# SFPQ co-immunoprecipitation from latently KSHV-infected human TREx-BCBL1-RTA B cell lymphoma cells

SFPQ is a nuclear RNA- and DNA-binding protein and a core component of paraspeckles, nuclear bodies built on the long non-coding RNA NEAT1. TREx-BCBL1-RTA is a primary effusion lymphoma B cell line latently infected with Kaposi's sarcoma-associated herpesvirus (KSHV), engineered so that doxycycline-induced RTA switches the virus into lytic replication. Here the cells were not induced, so the virus stayed latent. Proteins pulled down with an anti-SFPQ antibody were compared by TMT mass spectrometry with those pulled down by a control IgG.

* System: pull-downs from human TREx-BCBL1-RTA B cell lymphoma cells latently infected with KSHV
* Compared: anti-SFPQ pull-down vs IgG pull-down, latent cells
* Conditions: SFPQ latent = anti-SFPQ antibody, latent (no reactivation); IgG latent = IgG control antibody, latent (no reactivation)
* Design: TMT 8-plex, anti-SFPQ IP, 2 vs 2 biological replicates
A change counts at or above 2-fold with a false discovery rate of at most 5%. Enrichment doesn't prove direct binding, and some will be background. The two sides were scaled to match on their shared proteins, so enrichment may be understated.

Of 913 proteins tested, 77 were enriched.

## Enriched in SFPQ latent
gene	accession	factor	consistent_replicates	q
NUFIP2	Q7Z417	15x	2/2	0.02
TAF15	Q92804	15x	2/2	0.02
FAM98A	Q8NCA5	14x	2/2	0.02
TRA2B	P62995	11x	2/2	0.02
NCBP2	P52298	10x	2/2	0.02
LSM12	Q3MHD2	10x	2/2	0.02
RTRAF	Q9Y224	10x	2/2	0.02
NONO	Q15233	9.8x	2/2	0.02
IGF2BP3	O00425	9.8x	2/2	0.02
ATXN2L	Q8WWM7	9.3x	2/2	0.02
PSPC1	Q8WXF1	9.1x	2/2	0.03
FAM120C	Q9NX05	9x	2/2	0.02
G3BP1	Q13283	9x	2/2	0.02
RTCB	Q9Y3I0	9x	2/2	0.02
FUS	P35637	8.8x	2/2	0.02
SPATS2	Q86XZ4	8.6x	2/2	0.05
SRSF1	Q07955	8.5x	2/2	0.02
IGF2BP1	Q9NZI8	8.5x	2/2	0.02
PABPC1	P11940	8.5x	2/2	0.02
HNRNPA2B1	P22626	8.2x	2/2	0.02
YTHDC1	Q96MU7	8.1x	2/2	0.02
HNRNPDL	O14979	7.7x	2/2	0.02
ZCCHC3	Q9NUD5	7.7x	2/2	0.02
DDX1	A0A7I2V430	7.7x	2/2	0.02
ELAVL1	Q15717	7.5x	2/2	0.02
KHDRBS1	Q07666	7.3x	2/2	0.02
SFPQ	P23246	7.2x	2/2	0.02
FXR2	P51116	6.9x	2/2	0.02
HNRNPAB	D6RBZ0	6.9x	2/2	0.02
ALYREF	Q86V81	6.9x	2/2	0.03
SRSF9	Q13242	6.6x	2/2	0.02
CPEB4	Q17RY0	6.6x	2/2	0.04
HNRNPC	G3V4C1	6.6x	2/2	0.02
SYNCRIP	O60506	6.5x	2/2	0.02
DDX6	P26196	6.5x	2/2	0.02
FMR1	Q06787	6.5x	2/2	0.03
PTBP1	P26599	6.4x	2/2	0.02
THRAP3	Q9Y2W1	6.4x	2/2	0.02
PABPC4	Q13310	6.4x	2/2	0.02
PGAM5	Q96HS1	6.4x	2/2	0.02
HNRNPUL1	Q9BUJ2	6.3x	2/2	0.02
SLTM	Q9NWH9	6.3x	2/2	0.04
PRKRA	O75569	6.3x	2/2	0.04
BCLAF1	Q9NYF8	6.1x	2/2	0.03
FAM120A	Q9NZB2	6x	2/2	0.02
EWSR1	Q01844	6x	2/2	0.02
DHX36	Q9H2U1	6x	2/2	0.02
DDX3X	O00571	5.9x	2/2	0.02
STAU1	O95793	5.9x	2/2	0.05
RPL26L1	Q9UNX3	5.8x	2/2	0.05
HNRNPR	O43390	5.7x	2/2	0.02
APOBEC3B	Q9UH17	5.7x	2/2	0.02
ILF2	Q12905	5.5x	2/2	0.02
CPSF4	O95639	5.5x	2/2	0.04
F4ZW66	F4ZW66	5.4x	2/2	0.02
TRA2A	Q13595	5.4x	2/2	0.05
MOV10	Q9HCE1	5.3x	2/2	0.02
HNRNPA1	P09651	5.2x	2/2	0.03
IGF2BP2	Q9Y6M1	5.2x	2/2	0.03
DHX9	Q08211	5.2x	2/2	0.05
ACIN1	Q9UKV3	5.2x	2/2	0.05
HNRNPH3	P31942	5x	2/2	0.03
RBMX	P38159	4.9x	2/2	0.03
HNRNPL	P14866	4.8x	2/2	0.03
DDX17	Q92841	4.8x	2/2	0.02
DDX5	P17844	4.7x	2/2	0.03
WDR33	Q9C0J8	4.7x	2/2	0.03
SAFB2	Q14151	4.5x	2/2	0.05
RBM14	Q96PK6	4.4x	2/2	0.04
UPF1	Q92900	4.4x	2/2	0.04
STAU2	Q9NUL3	4.3x	2/2	0.03
LARP1	Q6PKG0	4.3x	2/2	0.05
HNRNPH1	P31943	4.3x	2/2	0.03
USP10	Q14694	4.1x	2/2	0.05
MATR3	A8MXP9	4x	2/2	0.05
SRRT	Q9BXP5	3.9x	2/2	0.04
AGO2	Q9UKV8	3.8x	2/2	0.05

SFPQ co-purifies with the other core paraspeckle proteins NONO and PSPC1, together with FUS, TAF15 and EWSR1 of the FET family. Most of the other enriched proteins are RNA-binding: hnRNPs, splicing factors such as SRSF1 and TRA2B, the m6A reader YTHDC1, and mRNP or stress-granule proteins such as G3BP1, ATXN2L, PABPC1 and the IGF2BP proteins. Because the pull-down was done from cell lysate, some of these partners may be bridged by RNA or may associate after lysis, and need not reside in paraspeckles.